== Phenolic compounds in old leaves of an apple × pear intergeneric hybrid, positive-mode targeted panel ==

Mature leaves of an intergeneric hybrid between apple (Malus domestica) and pear (Pyrus communis), grown in a germplasm collection, were extracted in aqueous methanol and profiled by targeted LC-MS/MS. The positive-ion panel includes flavonol glycosides and hydroquinone, the aglycone of arbutin. Arbutin is characteristic of pear, while phloridzin is characteristic of apple.

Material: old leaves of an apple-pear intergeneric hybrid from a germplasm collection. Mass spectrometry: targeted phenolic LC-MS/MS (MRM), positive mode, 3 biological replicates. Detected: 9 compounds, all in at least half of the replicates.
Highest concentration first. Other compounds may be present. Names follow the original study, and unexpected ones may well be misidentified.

1. Hydroquinone
2. Rutin
3. Kaempferol 3'-O-rutinoside
4. Quercetin 3'-O-glucoside
5. Quercetin 3'-O-galactoside
6. Quercetin 3'-O-rhamnoside
7. Isorhamnetin 3'-O-rutinoside
8. Kaempferol 3'-O-glucoside
9. Laricitrin

Rutin and isorhamnetin rutinoside, typical of pear, are found together with quercetin rhamnoside, which is typical of apple. The hybrid therefore combines flavonol features of both parents. Free hydroquinone is high and may partly reflect breakdown of arbutin.